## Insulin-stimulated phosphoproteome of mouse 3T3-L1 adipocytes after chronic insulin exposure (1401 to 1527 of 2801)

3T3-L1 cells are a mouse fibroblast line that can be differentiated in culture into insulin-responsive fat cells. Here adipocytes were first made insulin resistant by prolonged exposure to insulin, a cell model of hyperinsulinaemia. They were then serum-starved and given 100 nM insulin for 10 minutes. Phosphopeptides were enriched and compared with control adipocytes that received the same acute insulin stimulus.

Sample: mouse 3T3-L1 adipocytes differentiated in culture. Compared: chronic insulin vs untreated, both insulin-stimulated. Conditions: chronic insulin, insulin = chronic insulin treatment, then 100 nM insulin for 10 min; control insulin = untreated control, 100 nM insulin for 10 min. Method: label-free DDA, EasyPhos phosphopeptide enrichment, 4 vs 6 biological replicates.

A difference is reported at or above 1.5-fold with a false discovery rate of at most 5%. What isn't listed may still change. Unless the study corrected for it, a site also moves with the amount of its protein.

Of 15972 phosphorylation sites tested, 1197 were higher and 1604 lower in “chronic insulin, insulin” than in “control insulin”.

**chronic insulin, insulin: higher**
gene	residue	accession	fold_change	same_direction_in
Atn1	S112	O35126	1.8×	4/4
Sh3kbp1	S631	Q8R550	1.8×	4/4
Frmd4a	S696	Q8BIE6	1.8×	4/4
Micall2	S657	Q3TN34	1.8×	4/4
Tsc22d4	T183	Q9EQN3	1.8×	4/4
Znrf2	S84	Q71FD5	1.8×	4/4
Bud13	S238	Q8R149	1.8×	4/4
Iws1	S306 and/or S307 and/or S309	Q8C1D8	1.8×	4/4
Serbp1	S25	Q9CY58	1.8×	4/4
Ahnak	T423	E9Q616	1.8×	4/4
Sipa1l1	S1149	Q8C0T5	1.8×	4/4
Sod1	S99	P08228	1.8×	4/4
Ifitm3	Y20	Q9CQW9	1.8×	4/4
Jmjd1c	S471	Q69ZK6	1.8×	4/4
Rgcc	S91	Q9DBX1	1.8×	4/4
Wnk1	S172	P83741	1.8×	4/4
Larp4	S579	Q8BWW4	1.8×	4/4
Arhgef11	S311	Q68FM7	1.8×	4/4
Zranb2	S153	Q9R020	1.8×	4/4
Tsc22d4	T223	Q9EQN3	1.8×	4/4
Pgam1	S14	Q9DBJ1	1.8×	4/4
Atf2	S94	P16951	1.8×	4/4
Leo1	S230 and/or S239	Q5XJE5	1.8×	4/4
Cgnl1	S389	Q6AW69	1.8×	4/4
Itsn1	S334	Q9Z0R4	1.8×	4/4
Micall2	S768	Q3TN34	1.8×	4/4
Prrc2a	T782	Q7TSC1	1.8×	4/4
Agfg1	S181	Q8K2K6	1.8×	4/4
Rnf4	S99	Q9QZS2	1.8×	4/4
Synrg	S804	Q5SV85	1.8×	4/4
Mindy2	S4	Q6PDI6	1.8×	4/4
Srsf6	S57	Q3TWW8	1.8×	3/3
Fam131b	S117	Q3TY60	1.8×	4/4
Tnks1bp1	S911	P58871	1.8×	4/4
Erbin	S639	Q80TH2	1.8×	4/4
Etv6	S215	P97360	1.8×	4/4
Pex19	T236	Q8VCI5	1.8×	4/4
Atn1	S646	O35126	1.8×	4/4
Sh3tc1	S105	G3X9F6	1.8×	4/4
Eif3g	S264	Q9Z1D1	1.8×	4/4
Cep170b	S709	Q80U49	1.8×	4/4
Srsf1	S205	Q6PDM2	1.8×	4/4
Srsf7	S200	Q8BL97	1.8×	4/4
Etv6	S205	P97360	1.8×	4/4
Tex264	T303	E9Q137	1.8×	4/4
Hdgfl2	S229	Q3UMU9	1.8×	4/4
Mindy2	S21	Q6PDI6	1.8×	4/4
Cald1	S141	E9QA15	1.8×	4/4
Ccdc9b	T144	A3KGF9	1.8×	4/4
Gtf2f1	T400	Q3THK3	1.8×	2/2
Eif2ak2	S32	Q03963	1.8×	4/4
Rabep2	S176	Q91WG2	1.8×	3/3
Tfe3	S553	Q64092	1.8×	4/4
Pacsin3	S319	Q99JB8	1.8×	4/4
Flnb	S2478	Q80X90	1.8×	4/4
Apobr	T464	Q8VBT6	1.8×	4/4
Rab11fip5	S307	Q8R361	1.8×	4/4
Ell2	S501	Q3UKU1	1.8×	4/4
Thrap3	S243	Q569Z6	1.8×	4/4
MGI:1921461	S912	Q3TEI4	1.8×	3/3
Fam177a1	T66	Q8BR63	1.8×	4/4
Pafah1b2	S64	Q61206	1.8×	4/4
Junb	S248	P09450	1.8×	4/4

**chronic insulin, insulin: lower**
gene_name	site	accession	fold_change	same_direction_in
Smarca4	S1593 and/or S1597	Q3TKT4	2.6×	4/4
Arhgef12	S1185	Q8R4H2	2.6×	2/2
Tmem94	S454	Q7TSH8	2.6×	4/4
Zbtb21	S462	E9Q444	2.6×	3/3
Akap13	T1893	E9Q394	2.6×	3/3
Pdzd8	S968	B9EJ80	2.6×	4/4
Pdzd8	S973	B9EJ80	2.6×	4/4
Osbpl11	S194	Q8CI95	2.6×	4/4
Mtus1	S751	Q5HZI1	2.6×	4/4
Wdr33	S1273	Q8K4P0	2.6×	4/4
Ncor2	Y1581	Q9WU42	2.6×	4/4
Ccne1	S385	Q61457	2.6×	4/4
Usp54	S1122	Q8BL06	2.6×	4/4
Helz	S1317	Q6DFV5	2.6×	4/4
Nfix	S280	P70257	2.6×	4/4
Zfhx4	S2706	Q9JJN2	2.6×	3/3
Usp24	S2078	B1AY13	2.6×	4/4
Uba1	S13	Q02053	2.6×	4/4
Dgat1	S40	Q9Z2A7	2.6×	4/4
Sybu	S549	Q8BHS8	2.6×	3/3
Mrtfa	S423	Q8K4J6	2.6×	2/2
Atp5f1a	S528	Q03265	2.6×	4/4
Znf106	T1328	O88466	2.6×	4/4
Adrb3	S383	P25962	2.6×	4/4
Pde3b	S474	Q61409	2.6×	4/4
Serbp1	S390	Q9CY58	2.6×	3/3
Ptpn14	S578	Q62130	2.6×	3/3
Srrm2	S1647	Q8BTI8	2.6×	4/4
Nt5c2	S511	Q3V1L4	2.6×	3/3
Sos1	T1249 and/or S1251	Q62245	2.6×	4/4
Tex2	S265	Q6ZPJ0	2.6×	4/4
Arhgef1	S905	Q61210	2.5×	2/2
Trappc9	S953	Q3U0M1	2.5×	4/4
Fgfr1	T454	P16092	2.5×	4/4
Pip4p2	T89	Q9CZX7	2.5×	3/3
Nckipsd	S254	Q9ESJ4	2.5×	3/3
Pdzd2	S2433	E9Q1M1	2.5×	4/4
Tpr	S2223	F6ZDS4	2.5×	4/4
Ahctf1	S1381	Q8CJF7	2.5×	4/4
Stat3	T716	P42227	2.5×	4/4
Pwp2	S895	Q8BU03	2.5×	2/2
Abcc1	S289	O35379	2.5×	4/4
MGI:1921609	S226	Q8K2W9	2.5×	3/3
C2cd2	S514	E9Q3C1	2.5×	2/2
Eif4ebp1	T81	Q60876	2.5×	4/4
Osbpl9	S319	A2A8Z1	2.5×	3/3
Tcf20	S1550	Q9EPQ8	2.5×	2/2
Rai14	S293	Q9EP71	2.5×	4/4
Cavin1	S169	O54724	2.5×	3/3
Trpm7	S1386	Q923J1	2.5×	2/2
Dclk1	T354	Q9JLM8	2.5×	4/4
Rbm33	S1032	Q9CXK9	2.5×	4/4
Pip4k2b	Y320	Q80XI4	2.5×	4/4
Tns2	S102	Q8CGB6	2.5×	4/4
Fam117a	S354	Q7TNF9	2.5×	2/2
Rsrc2	S45	A2RTL5	2.5×	4/4
Usp24	S2599	B1AY13	2.5×	4/4
Irs1	T448	P35569	2.5×	4/4
Mgat2	S34	Q921V5	2.5×	4/4
Tut7	S705	Q5BLK4	2.5×	4/4
Ahctf1	S1218	Q8CJF7	2.5×	4/4
Etv6	T165	P97360	2.5×	3/3
Rragc	T10	Q99K70	2.5×	3/3
Spen	S1283	Q62504	2.5×	3/3